## Homo sapiens WIPF1 – WAS/WASL-interacting protein family member 1 (entries 1 to 185 of 370)

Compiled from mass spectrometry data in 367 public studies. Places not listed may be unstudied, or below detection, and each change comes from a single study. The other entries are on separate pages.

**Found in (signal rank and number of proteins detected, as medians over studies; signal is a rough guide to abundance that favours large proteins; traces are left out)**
* spleen — rank 200 of 3200 (1 study)
* kidney cortex — rank 150 of 960 (1 study)
* white blood cells — rank 240 of 2100 (2 studies, 150 to 330)
* blood neutrophils — rank 400 of 3900 (8 studies, middle half 290 to 560)
* aortic smooth muscle cells — rank 470 of 5300 (1 study)
* bronchial epithelial cells — rank 420 of 3700 (1 study)
* leukocytes — rank 210 of 880 (1 study)
* platelets — rank 470 of 3300 (6 studies, 260 to 1600)
* chronic lymphocytic leukemia cells — rank 510 of 3800 (3 studies, 510 to 1100)
* NCI-H929 cells — rank 880 of 8500 (1 study)
* monocytes — rank 520 of 3000 (3 studies, 440 to 560)
* monocyte-derived mature dendritic cells — rank 610 of 3900 (1 study)
* mature monocyte-derived dendritic cells — rank 610 of 3800 (1 study)
* mature monocyte-derived dendritic cells (Homo sapiens with human herpesvirus 1) — rank 620 of 3800 (1 study)
* monocyte-derived mature dendritic cells (Homo sapiens with Human alphaherpesvirus 2) — rank 640 of 3900 (1 study)
* monocyte-derived mature dendritic cells (Homo sapiens with Human alphaherpesvirus 1) — rank 650 of 3900 (1 study)
* mature monocyte-derived dendritic cells (Homo sapiens with human herpesvirus 2) — rank 660 of 3800 (1 study)
* iPSC-derived macrophages — rank 780 of 5300 (3 studies, 690 to 2100)
* peripheral blood mononuclear cells — rank 820 of 5900 (5 studies, 330 to 1800)
* TEX cells — rank 890 of 6800 (1 study)
* CD3+ T cells — rank 620 of 3100 (1 study)
* OCI cells — rank 600 of 2900 (1 study)
* blood serum — rank 410 of 1300 (1 study)
* U1 cells (Homo sapiens with Human immunodeficiency virus 1) — rank 940 of 6400 (1 study)
* CD8+ T cells — rank 610 of 2600 (3 studies, 490 to 1600)
* lymphoma cell lines — rank 1100 of 9100 (1 study)
* chorionic villus — rank 320 of 680 (1 study)
* conventional CD4+ T cells — rank 690 of 3000 (1 study)
* regulatory T cells — rank 700 of 3100 (1 study)
* CD4+ T cells — rank 910 of 5200 (4 studies, 340 to 1700)
* melanoma tumor — rank 690 of 2700 (1 study)
* monocyte-derived dendritic cells — rank 620 of 2100 (1 study)
* leukemic stem/progenitor cells — rank 1200 of 7800 (1 study)
* B cells — rank 750 of 2900 (3 studies, 500 to 1200)
* CD8+ CAR-T cells — rank 1100 of 6400 (1 study)
* HEL cells — rank 1000 of 5500 (1 study)
* T cells — rank 880 of 3900 (6 studies, 420 to 1700)
* tonsil — rank 1000 of 5000 (1 study)
* JJN-3 cells — rank 1300 of 8400 (1 study)
* CD34+ hematopoietic stem/progenitor cells — rank 1200 of 7000 (1 study)
* memory T cells — rank 1100 of 5500 (1 study)
* naive B cells — rank 840 of 3300 (2 studies, 470 to 1200)
* activated CD4+ T cells — rank 870 of 3400 (1 study)
* mobilized peripheral blood CD34+ cells — rank 1400 of 8300 (1 study)
* HL-60 cells — rank 1200 of 5700 (3 studies, 1000 to 3100)
* blood platelets — rank 710 of 1900 (3 studies, 490 to 840)
* naive T cells — rank 1200 of 5400 (1 study)
* Burkitt lymphoma tumor — rank 1100 of 4900 (1 study)
* LP-1 cells — rank 1500 of 8100 (1 study)
* neutrophils — rank 910 of 2900 (5 studies, 190 to 1200)
* U937 cells — rank 1200 of 5400 (6 studies, 330 to 3400)
* CD4+CCR6+ T cells — rank 1200 of 5000 (1 study)
* MM.1S cells — rank 1300 of 5600 (8 studies, middle half 660 to 1400)
* bone marrow — rank 1100 of 3800 (2 studies, 850 to 1300)
* colon — rank 1300 of 5800 (2 studies, 390 to 2300)
* RPMI-8226 cells — rank 1400 of 6200 (2 studies, 1000 to 1800)
* Ramos cells — rank 1200 of 4500 (5 studies, 860 to 2200)
* umbilical cord blood — rank 840 of 2200 (1 study)
* saliva — rank 520 of 790 (1 study)
* OPM-2 cells — rank 1700 of 8100 (1 study)
* melanoma — rank 1400 of 6100 (2 studies, 830 to 2100)
* MOLT-16 cells — rank 1100 of 3400 (1 study)
* iPSC-derived microglia — rank 1500 of 6500 (3 studies, 930 to 2800)
* NALM-6 cells — rank 1700 of 8100 (1 study)
* induced regulatory T cells — rank 1100 of 3500 (1 study)
* soleus muscle — rank 1600 of 5800 (1 study)
* bone marrow plasma cells — rank 1400 of 4400 (2 studies, 1300 to 1400)
* THP-1 cells — rank 1500 of 5500 (14 studies, middle half 1300 to 2100)
* thymus — rank 1200 of 3100 (1 study)
* microglia — rank 1800 of 7200 (1 study)
* MOLM-13 cells — rank 1900 of 7600 (2 studies, 1500 to 2200)
* AMO-1 cells — rank 1300 of 3900 (2 studies, 960 to 1700)
* monocyte-derived macrophages — rank 1500 of 5000 (8 studies, middle half 1200 to 1600)
* SEM cells — rank 1900 of 8100 (1 study)
* intermediate monocytes — rank 1400 of 4100 (1 study)
* MD55A3 cells — rank 1900 of 7700 (1 study)
* THP-1 macrophages — rank 1600 of 5200 (8 studies, middle half 1500 to 2100)
* OCI-AML5 cells — rank 1700 of 5900 (1 study)
* glioblastoma — rank 2100 of 8300 (2 studies, 1400 to 2700)
* MEG-01 cells — rank 1900 of 7300 (2 studies, 1600 to 2300)
* Kasumi-1 cells — rank 1500 of 4500 (3 studies, 1500 to 2700)
* LOUCY cells — rank 1400 of 3600 (1 study)
* KBM-7 cells — rank 2000 of 7500 (1 study)
* PLB-985 cells — rank 1800 of 5900 (1 study)
* OCI-AML2 cells — rank 1800 of 5200 (2 studies, 1100 to 2400)
* OCI-Ly1 cells — rank 2200 of 7900 (1 study)
* lung — rank 2100 of 7300 (4 studies, 1900 to 3300)
* kidney tubules — rank 1800 of 5000 (1 study)
* jejunal mucosa — rank 2100 of 6400 (1 study)
* synovial fibroblasts — rank 1600 of 4100 (2 studies, 700 to 2600)
* AML cells — rank 2000 of 6000 (3 studies, 910 to 3100)
* low-density neutrophils — rank 1500 of 3200 (1 study)
* peripheral blood leukocytes — rank 1700 of 4100 (1 study)
* HSB-2 cells — rank 1500 of 3300 (1 study)
* pancreatic tumor — rank 2400 of 8200 (2 studies, 1400 to 3400)
* RS4;11 cells — rank 2000 of 5800 (1 study)
* SKM-1 cells — rank 2100 of 6000 (1 study)
* Mono-Mac-6 cells — rank 2100 of 6000 (1 study)
* bone marrow leukemic blasts — rank 1300 of 2200 (1 study)
* macrophages — rank 1600 of 3600 (2 studies, 780 to 2500)
* SIG-M5 cells — rank 2100 of 5800 (1 study)
* KG-1a cells — rank 2100 of 6000 (1 study)
* NB4 cells — rank 1900 of 4900 (2 studies, 1700 to 2200)
* tumor — rank 2200 of 6200 (1 study)
* PL-21 cells — rank 2100 of 5700 (1 study)
* BJ-5ta cells — rank 2300 of 6400 (1 study)
* MV4-11 cells — rank 2300 of 6700 (5 studies, 1200 to 3100)
* skin fibroblasts — rank 1900 of 4500 (4 studies, 1300 to 3100)
* SK-MEL-28 cells — rank 2400 of 7000 (2 studies, 1900 to 2800)
* lentoid bodies — rank 2700 of 8700 (1 study)
* medulloblastoma — rank 2600 of 8200 (1 study)
* SD-1 cells — rank 2200 of 5700 (1 study)
* medulloblastoma tumor — rank 2700 of 8300 (1 study)
* dermal fibroblasts — rank 2300 of 6100 (4 studies, 970 to 4200)
* AML blasts — rank 2200 of 5800 (2 studies, 2000 to 2500)
* MM6 cells — rank 2300 of 5900 (1 study)
* SET-2 cells — rank 2300 of 5900 (1 study)
* KG-1 cells — rank 2300 of 6000 (1 study)
* PEER cells — rank 1700 of 3400 (1 study)
* JeKo-1 cells — rank 2200 of 5500 (1 study)
* gingival fibroblasts (Homo sapiens with Human alphaherpesvirus 1) — rank 2200 of 5200 (1 study)
* CCRF-CEM cells — rank 1800 of 3600 (1 study)
* aortic valve — rank 1900 of 3800 (1 study)
* breast tumor — rank 2000 of 4500 (4 studies, 1300 to 2500)
* intestine — rank 1400 of 2200 (1 study)
* KMS-34 cells — rank 2100 of 4700 (1 study)
* THP-1 cells (Homo sapiens with Mycobacterium marinum) — rank 1700 of 3100 (1 study)
* colorectal tumor — rank 2800 of 8000 (2 studies, 2700 to 2900)
* CD8+ T cell clones — rank 1700 of 2800 (1 study)
* bronchoalveolar lavage fluid — rank 1800 of 3300 (2 studies, 610 to 3000)
* occipital artery — rank 2100 of 4200 (1 study)
* glioblastoma tumor — rank 1800 of 3100 (1 study)
* HUVEC — rank 3100 of 8900 (2 studies, 2700 to 3500)
* kidney endothelial cells — rank 3000 of 8500 (1 study)
* UT-7 cells — rank 2500 of 5900 (1 study)
* fibroblasts — rank 2300 of 4700 (3 studies, 1700 to 3000)
* MUTZ-3 cells — rank 2100 of 4200 (1 study)
* THP-1 cells (Homo sapiens with Semliki Forest virus) — rank 2300 of 4900 (1 study)
* lung tumor — rank 2600 of 5900 (2 studies, 2400 to 2700)
* lung endothelial cells — rank 3100 of 8500 (1 study)
* HPB-ALL cells — rank 1900 of 3200 (1 study)
* HFF-1 cells — rank 2800 of 7200 (2 studies, 2200 to 3400)
* articular chondrocytes — rank 2800 of 7200 (1 study)
* mesenchymal stem cells — rank 2800 of 6900 (2 studies, 2300 to 3300)
* gingival crevicular fluid (Homo sapiens with microbial community) — rank 1700 of 2500 (1 study)
* SK-N-SH cells (Homo sapiens with Severe acute respiratory syndrome coronavirus 2) — rank 2300 of 4600 (1 study)
* EOL-1 cells — rank 2600 of 5900 (1 study)
* peripheral blood leukemia cells — rank 2600 of 5600 (3 studies, 2400 to 2900)
* SUM159PT cells — rank 2700 of 6400 (3 studies, 2200 to 3600)
* HEL92.1.7 cells — rank 2600 of 5800 (1 study)
* HMy2.C1R cells — rank 3000 of 7700 (1 study)
* pleura — rank 2600 of 5500 (1 study)
* Jurkat cells — rank 3100 of 7600 (6 studies, 1600 to 4200)
* ALL-SIL cells — rank 2000 of 3300 (1 study)
* circulating osteoprogenitor cells — rank 1900 of 2900 (1 study)
* fibroblastic foci — rank 1900 of 2700 (1 study)
* carotid atherosclerotic plaque — rank 2400 of 4400 (1 study)
* ML-2 cells — rank 2800 of 5800 (1 study)
* ovarian tumor — rank 3300 of 8100 (2 studies, 3200 to 3400)
* brain endothelial cells — rank 3400 of 8500 (1 study)
* K562 cells — rank 3300 of 7700 (6 studies, 2300 to 4700)
* SK-N-BE(2) cells — rank 3000 of 6600 (2 studies, 2500 to 3600)
* head and neck squamous cell carcinoma tumor — rank 3600 of 9200 (1 study)
* liver endothelial cells — rank 3500 of 8400 (1 study)
* transplanted colon organoids — rank 3200 of 6700 (1 study)
* oral squamous cell carcinoma — rank 2600 of 4600 (1 study)
* bone marrow mesenchymal stromal cells — rank 3000 of 5800 (1 study)
* endothelial colony forming cells — rank 3500 of 8300 (1 study)
* pancreas — rank 3100 of 6400 (2 studies, 2800 to 3400)
* vertebra — rank 3000 of 5700 (1 study)
* diffuse intrinsic pontine glioma cells — rank 2400 of 3800 (1 study)
* nasal mucosa — rank 2500 of 4000 (1 study)
* A375 cells — rank 3300 of 6800 (5 studies, 1400 to 3800)
* P12-ICHIKAWA cells — rank 2300 of 3300 (1 study)
* skin-derived mast cells — rank 2500 of 4100 (1 study)
* peripheral blood AML blasts — rank 3000 of 5500 (1 study)
* ME-1 cells — rank 3100 of 5800 (1 study)
* MOLT-4 cells — rank 3100 of 5600 (2 studies, 2100 to 4000)
* temporal artery — rank 2700 of 4200 (1 study)
* KCNR cells — rank 3900 of 8700 (1 study)
* OCI-AML3 cells — rank 3300 of 6000 (1 study)
* RC-K8 cells — rank 3800 of 7800 (1 study)
* T-ALL cells — rank 3700 of 7500 (1 study)
* GSC456 glioblastoma stem cells — rank 3600 of 7000 (1 study)
* 451Lu cells — rank 2700 of 4000 (1 study)